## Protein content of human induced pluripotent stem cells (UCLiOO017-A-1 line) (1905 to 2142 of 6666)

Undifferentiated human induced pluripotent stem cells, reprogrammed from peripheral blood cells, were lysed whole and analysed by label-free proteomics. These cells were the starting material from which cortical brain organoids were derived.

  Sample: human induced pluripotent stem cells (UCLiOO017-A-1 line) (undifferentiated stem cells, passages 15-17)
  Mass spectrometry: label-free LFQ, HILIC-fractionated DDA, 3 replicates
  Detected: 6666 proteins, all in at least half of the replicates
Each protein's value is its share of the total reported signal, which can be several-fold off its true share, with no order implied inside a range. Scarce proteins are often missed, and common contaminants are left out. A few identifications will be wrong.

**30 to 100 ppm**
  AAMP – Angio-associated migratory cell protein [Q13685]
  ACADM – Medium-chain specific acyl-CoA dehydrogenase, mitochondrial [P11310]
  ACADVL – Very long-chain specific acyl-CoA dehydrogenase, mitochondrial [P49748]
  ACOT13 – Acyl-coenzyme A thioesterase 13 [Q9NPJ3]
  AGTRAP – Type-1 angiotensin II receptor-associated protein [Q6RW13]
  AKAP9 – A-kinase anchor protein 9 [Q99996]
  ANKHD1 – Ankyrin repeat and KH domain-containing protein 1 [Q8IWZ3]
  ANKS1A – Ankyrin repeat and SAM domain-containing protein 1A [Q92625]
  APLP2 – Amyloid beta precursor like protein 2 [Q06481]
  ARF6 – ADP-ribosylation factor 6 [P62330]
  ARHGEF10 – Rho guanine nucleotide exchange factor 10 [O15013]
  ARHGEF7 – Rho guanine nucleotide exchange factor 7 [Q14155]
  ARPC4 – Actin-related protein 2/3 complex subunit 4 [P59998]
  ASH2L – Set1/Ash2 histone methyltransferase complex subunit ASH2 [Q9UBL3]
  ASS1 – Argininosuccinate synthase [P00966]
  ATAD1 – Outer mitochondrial transmembrane helix translocase [Q8NBU5]
  ATP6V0A1 – V-type proton ATPase 116 kDa subunit a 1 [Q93050]
  ATP6V1C1 – V-type proton ATPase subunit C 1 [P21283]
  ATP6V1H – V-type proton ATPase subunit H [Q9UI12]
  ATRX – Transcriptional regulator ATRX [P46100]
  ATXN10 – Ataxin-10 [Q9UBB4]
  ATXN2 – Ataxin 2 [A0A5F9ZI57]
  BAG4 – BAG family molecular chaperone regulator 4 [O95429]
  BCAT1 – Branched-chain-amino-acid aminotransferase, cytosolic [P54687]
  BCKDHA – 2-oxoisovalerate dehydrogenase subunit alpha, mitochondrial [P12694]
  BZW1 – eIF5-mimic protein 2 [Q7L1Q6]
  CASK – Peripheral plasma membrane protein CASK [O14936]
  CCDC12 – Coiled-coil domain-containing protein 12 [Q8WUD4]
  CCDC86 – Coiled-coil domain-containing protein 86 [Q9H6F5]
  CDC20 – Cell division cycle protein 20 homolog [Q12834]
  CEP43 – Centrosomal protein 43 [O95684]
  CHEK1 – Serine/threonine-protein kinase Chk1 [O14757]
  CPT2 – Carnitine O-palmitoyltransferase 2, mitochondrial [P23786]
  CREBBP – CREB-binding protein [Q92793]
  CRNKL1 – Crooked neck-like protein 1 [Q9BZJ0]
  CYB5R2 – NADH-cytochrome b5 reductase 2 [Q6BCY4]
  DARS2 – Aspartate--tRNA ligase, mitochondrial [Q6PI48]
  DBNL – Drebrin-like protein [Q9UJU6]
  DDI2 – Protein DDI1 homolog 2 [Q5TDH0]
  DDX20 – Probable ATP-dependent RNA helicase DDX20 [Q9UHI6]
  DEGS1 – Sphingolipid delta(4)-desaturase DES1 [O15121]
  DENR – Density-regulated protein [O43583]
  DIABLO – Diablo IAP-binding mitochondrial protein [Q9NR28]
  DNAAF5 – Dynein axonemal assembly factor 5 [Q86Y56]
  DNAJB6 – DnaJ homolog subfamily B member 6 [O75190]
  DNAJC3 – DnaJ homolog subfamily C member 3 [Q13217]
  DOHH – Deoxyhypusine hydroxylase [Q9BU89]
  EHD1 – EH domain-containing protein 1 [Q9H4M9]
  EHMT2 – Histone-lysine N-methyltransferase EHMT2 [Q96KQ7]
  EIF2D – Eukaryotic translation initiation factor 2D [P41214]
  EIF4E2 – Eukaryotic translation initiation factor 4E type 2 [O60573]
  EMC7 – Endoplasmic reticulum membrane protein complex subunit 7 [Q9NPA0]
  EPCAM – Epithelial cell adhesion molecule [P16422]
  ERC1 – ELKS/Rab6-interacting/CAST family member 1 [Q8IUD2]
  ESF1 – ESF1 homolog [Q9H501]
  EXOC7 – Exocyst complex component 7 [Q9UPT5]
  EXOSC6 – Exosome complex component MTR3 [Q5RKV6]
  FASTKD2 – FAST kinase domain-containing protein 2, mitochondrial [Q9NYY8]
  FBLL1 – RNA 2'-O-methyltransferase FBLL1 [A6NHQ2]
  FKBP8 – Peptidyl-prolyl cis-trans isomerase FKBP8 [Q14318]
  FLAD1 – FAD synthase [Q8NFF5]
  GADD45GIP1 – Large ribosomal subunit protein mL64 [Q8TAE8]
  GATAD2B – Transcriptional repressor p66-beta [Q8WXI9]
  GDI1 – Rab GDP dissociation inhibitor alpha [P31150]
  GGCT – Gamma-glutamylcyclotransferase [O75223]
  GIGYF1 – GRB10-interacting GYF protein 1 [O75420]
  GIPC1 – PDZ domain-containing protein GIPC1 [O14908]
  GLYR1 – Cytokine-like nuclear factor N-PAC [Q49A26]
  GOLGA2 – Golgin subfamily A member 2 [Q08379]
  GORASP2 – Golgi reassembly-stacking protein 2 [Q9H8Y8]
  GRB2 – Growth factor receptor-bound protein 2 [P62993]
  GRIPAP1 – GRIP1-associated protein 1 [Q4V328]
  GSS – Glutathione synthetase [P48637]
  GSTO1 – Glutathione S-transferase omega-1 [P78417]
  HADH – Hydroxyacyl-coenzyme A dehydrogenase, mitochondrial [Q16836]
  HAX1 – HCLS1-associated protein X-1 [O00165]
  HGS – Hepatocyte growth factor-regulated tyrosine kinase substrate [O14964]
  HOOK1 – Protein Hook homolog 1 [Q9UJC3]
  IMP3 – U3 small nucleolar ribonucleoprotein protein IMP3 [Q9NV31]
  IMPA1 – Inositol monophosphatase 1 [P29218]
  INTS3 – Integrator complex subunit 3 [Q68E01]
  IPO9 – Importin-9 [Q96P70]
  KIAA0319L – Dyslexia-associated protein KIAA0319-like protein [Q8IZA0]
  KIF15 – Kinesin-like protein KIF15 [Q9NS87]
  KIF20A – Kinesin-like protein KIF20A [O95235]
  KIF21A – Kinesin-like protein KIF21A [Q7Z4S6]
  KLHL7 – Kelch-like protein 7 [Q8IXQ5]
  KMT2D – Histone-lysine N-methyltransferase 2D [O14686]
  KPNA6 – Importin subunit alpha-7 [O60684]
  KRR1 – KRR1 small subunit processome component homolog [Q13601]
  LAD1 – Ladinin-1 [O00515]
  LARP4 – La-related protein 4 [Q71RC2]
  LEO1 – RNA polymerase-associated protein LEO1 [Q8WVC0]
  LIMD1 – LIM domain-containing protein 1 [Q9UGP4]
  LPCAT1 – Lysophosphatidylcholine acyltransferase 1 [Q8NF37]
  LTV1 – Protein LTV1 homolog [Q96GA3]
  LYPLA2 – Acyl-protein thioesterase 2 [O95372]
  MFN2 – Mitofusin-2 [O95140]
  MICAL1 – [F-actin]-monooxygenase MICAL1 [Q8TDZ2]
  MIPEP – Mitochondrial intermediate peptidase [Q99797]
  MMS19 – MMS19 nucleotide excision repair protein homolog [Q96T76]
  MPST – 3-mercaptopyruvate sulfurtransferase [P25325]
  MRPL11 – Large ribosomal subunit protein uL11m [Q9Y3B7]
  MRPL49 – Large ribosomal subunit protein mL49 [Q13405]
  MRPL50 – Large ribosomal subunit protein mL50 [Q8N5N7]
  MRPS18B – Small ribosomal subunit protein mS40 [Q9Y676]
  MRPS31 – Small ribosomal subunit protein mS31 [Q92665]
  MTA1 – Metastasis-associated protein MTA1 [Q13330]
  MTA3 – Metastasis-associated protein MTA3 [Q9BTC8]
  MTMR12 – Myotubularin-related protein 12 [Q9C0I1]
  NAA25 – N-alpha-acetyltransferase 25, NatB auxiliary subunit [Q14CX7]
  NAPG – Gamma-soluble NSF attachment protein [Q99747]
  NCBP1 – Nuclear cap-binding protein subunit 1 [Q09161]
  NCK2 – Cytoplasmic protein NCK2 [O43639]
  NCOA5 – Nuclear receptor coactivator 5 [Q9HCD5]
  NDC80 – Kinetochore protein NDC80 homolog [O14777]
  NDUFA4 – Cytochrome c oxidase subunit NDUFA4 [O00483]
  NDUFV1 – NADH dehydrogenase [ubiquinone] flavoprotein 1, mitochondrial [P49821]
  NEK4 – Serine/threonine-protein kinase Nek4 [P51957]
  NELFE – Negative elongation factor E [P18615]
  NGDN – Neuroguidin [Q8NEJ9]
  NHP2 – H/ACA ribonucleoprotein complex subunit 2 [Q9NX24]
  NLE1 – Notchless protein homolog 1 [Q9NVX2]
  NLGN4X/NLGN4Y – Neuroligin-4, X-linked [Q8N0W4]
  NMD3 – 60S ribosomal export protein NMD3 [Q96D46]
  NOB1 – RNA-binding protein NOB1 [Q9ULX3]
  NOL11 – Nucleolar protein 11 [Q9H8H0]
  NOL7 – U3 small nucleolar RNA-associated protein NOL7 [Q9UMY1]
  NOSIP – Nitric oxide synthase-interacting protein [Q9Y314]
  NT5DC2 – 5'-nucleotidase domain-containing protein 2 [Q9H857]
  NUCB2 – Nucleobindin-2 [P80303]
  NUCKS1 – Nuclear ubiquitous casein and cyclin-dependent kinase substrate 1 [Q9H1E3]
  NVL – Nuclear valosin-containing protein-like [O15381]
  ORC2 – Origin recognition complex subunit 2 [Q13416]
  OTUD4 – OTU domain-containing protein 4 [Q01804]
  P3H1 – Prolyl 3-hydroxylase 1 [Q32P28]
  PAF1 – RNA polymerase II-associated factor 1 homolog [Q8N7H5]
  PAK4 – Serine/threonine-protein kinase PAK 4 [O96013]
  PARD6B – Partitioning defective 6 homolog beta [Q9BYG5]
  PARN – Poly(A)-specific ribonuclease PARN [O95453]
  PCCA – Propionyl-CoA carboxylase alpha chain, mitochondrial [P05165]
  PCMT1 – Protein-L-isoaspartate(D-aspartate) O-methyltransferase [P22061]
  PDCL3 – Phosducin-like protein 3 [Q9H2J4]
  PDHB – Pyruvate dehydrogenase E1 component subunit beta, mitochondrial [P11177]
  PFDN2 – Prefoldin subunit 2 [Q9UHV9]
  PGM2L1 – Glucose 1,6-bisphosphate synthase [Q6PCE3]
  PHACTR4 – Phosphatase and actin regulator 4 [Q8IZ21]
  PLOD1 – Procollagen-lysine,2-oxoglutarate 5-dioxygenase 1 [Q02809]
  PMM2 – Phosphomannomutase 2 [O15305]
  PMS1 – PMS1 protein homolog 1 [P54277]
  PNKP – Bifunctional polynucleotide phosphatase/kinase [Q96T60]
  POFUT1 – GDP-fucose protein O-fucosyltransferase 1 [Q9H488]
  POLA2 – DNA polymerase alpha subunit B [Q14181]
  POLE – DNA polymerase epsilon catalytic subunit A [Q07864]
  PPP3CA – Protein phosphatase 3 catalytic subunit alpha [Q08209]
  PPWD1 – Peptidylprolyl isomerase domain and WD repeat-containing protein 1 [Q96BP3]
  PRMT7 – Protein arginine N-methyltransferase 7 [Q9NVM4]
  PRORP – Mitochondrial ribonuclease P catalytic subunit [O15091]
  PRPS2 – Ribose-phosphate pyrophosphokinase 2 [P11908]
  PRR14L – Protein PRR14L [Q5THK1]
  PRR36 – Proline-rich protein 36 [Q9H6K5]
  PRSS8 – Prostasin [Q16651]
  PSMD12 – 26S proteasome non-ATPase regulatory subunit 12 [O00232]
  PSME4 – Proteasome activator complex subunit 4 [Q14997]
  PSMF1 – Proteasome inhibitor PI31 subunit [Q92530]
  PTCD3 – Small ribosomal subunit protein mS39 [Q96EY7]
  PTPN1 – Tyrosine-protein phosphatase non-receptor type 1 [P18031]
  PYCR2 – Pyrroline-5-carboxylate reductase 2 [Q96C36]
  PYGL – Glycogen phosphorylase, liver form [P06737]
  RAE1 – mRNA export factor RAE1 [P78406]
  RALA – Ras-related protein Ral-A [P11233]
  RBBP6 – E3 ubiquitin-protein ligase RBBP6 [Q7Z6E9]
  RBFOX2 – RNA binding protein fox-1 homolog 2 [O43251]
  RCOR2 – REST corepressor 2 [Q8IZ40]
  RHOA – Transforming protein RhoA [P61586]
  RNF214 – RING finger protein 214 [Q8ND24]
  RNF40 – E3 ubiquitin-protein ligase BRE1B [O75150]
  RNMT – mRNA cap guanine-N(7) methyltransferase [O43148]
  RO60 – RNA-binding protein RO60 [P10155]
  RPL22L1 – Ribosomal protein eL22-like [Q6P5R6]
  RPRD1B – Regulation of nuclear pre-mRNA domain-containing protein 1B [Q9NQG5]
  RPUSD2 – Pseudouridylate synthase RPUSD2 [Q8IZ73]
  RTKN – Rhotekin [Q9BST9]
  SACM1L – Phosphatidylinositol-3-phosphatase SAC1 [Q9NTJ5]
  SAMD4B – Protein Smaug homolog 2 [Q5PRF9]
  SAMHD1 – Deoxynucleoside triphosphate triphosphohydrolase SAMHD1 [Q9Y3Z3]
  SAP130 – Histone deacetylase complex subunit SAP130 [Q9H0E3]
  SAP18 – Histone deacetylase complex subunit SAP18 [O00422]
  SCAF4 – SR-related and CTD-associated factor 4 [O95104]
  SCYL1 – N-terminal kinase-like protein [Q96KG9]
  SCYL2 – SCY1-like protein 2 [Q6P3W7]
  SEL1L – Protein sel-1 homolog 1 [Q9UBV2]
  SEMA6A – Semaphorin-6A [Q9H2E6]
  SFRP1 – Secreted frizzled-related protein 1 [Q8N474]
  SFSWAP – Splicing factor, suppressor of white-apricot homolog [Q12872]
  SHC1 – SHC-transforming protein 1 [P29353]
  SLC25A24 – Mitochondrial adenyl nucleotide antiporter SLC25A24 [Q6NUK1]
  SLC25A3 – Solute carrier family 25 member 3 [Q00325]
  SLC29A1 – Equilibrative nucleoside transporter 1 [Q99808]
  SLC7A3 – Cationic amino acid transporter 3 [Q8WY07]
  SMAD1 – Mothers against decapentaplegic homolog 1 [Q15797]
  SMARCC2 – SWI/SNF complex subunit SMARCC2 [Q8TAQ2]
  SMG1 – Serine/threonine-protein kinase SMG1 [Q96Q15]
  SNRPE – Small nuclear ribonucleoprotein E [P62304]
  SOD2 – Superoxide dismutase [Mn], mitochondrial [P04179]
  SORBS1 – Sorbin and SH3 domain-containing protein 1 [Q9BX66]
  SPAG5 – Sperm-associated antigen 5 [Q96R06]
  SPARC – SPARC [P09486]
  SPEN – Msx2-interacting protein [Q96T58]
  SRPK2 – SRSF protein kinase 2 [P78362]
  SRPRB – Signal recognition particle receptor subunit beta [Q9Y5M8]
  STRN4 – Striatin-4 [Q9NRL3]
  TAB1 – TGF-beta-activated kinase 1 and MAP3K7-binding protein 1 [Q15750]
  TCF20 – Transcription factor 20 [Q9UGU0]
  TFAM – Transcription factor A, mitochondrial [Q00059]
  THOC5 – THO complex subunit 5 [Q13769]
  TJAP1 – Tight junction-associated protein 1 [Q5JTD0]
  TM9SF2 – Transmembrane 9 superfamily member 2 [Q99805]
  TMEM214 – Transmembrane protein 214 [Q6NUQ4]
  TMT1A – Thiol S-methyltransferase TMT1A [Q9H8H3]
  TNIK – TRAF2 and NCK-interacting protein kinase [Q9UKE5]
  TP53BP2 – Apoptosis-stimulating of p53 protein 2 [Q13625]
  TRA2A – Transformer-2 protein homolog alpha [Q13595]
  TRIM25 – E3 ubiquitin/ISG15 ligase TRIM25 [Q14258]
  TRMT112 – Multifunctional methyltransferase subunit TRM112-like protein [Q9UI30]
  TRNT1 – CCA tRNA nucleotidyltransferase 1, mitochondrial [Q96Q11]
  TSC22D2 – TSC22 domain family protein 2 [O75157]
  TUBB3 – Tubulin beta-3 chain [Q13509]
  UCHL3 – Ubiquitin carboxyl-terminal hydrolase isozyme L3 [P15374]
  UNC119B – Protein unc-119 homolog B [A6NIH7]
  USP8 – Ubiquitin carboxyl-terminal hydrolase 8 [P40818]
  UTP25 – U3 small nucleolar RNA-associated protein 25 homolog [Q68CQ4]
  VAC14 – Protein VAC14 homolog [Q08AM6]
  VAMP2 – Vesicle-associated membrane protein 2 [P63027]
  VPS29 – Vacuolar protein sorting-associated protein 29 [Q9UBQ0]
  WDR46 – WD repeat-containing protein 46 [O15213]
  WDR74 – WD repeat-containing protein 74 [Q6RFH5]
  ZNG1A/ZNG1C/ZNG1E – Zinc-regulated GTPase metalloprotein activator 1A [Q9BRT8]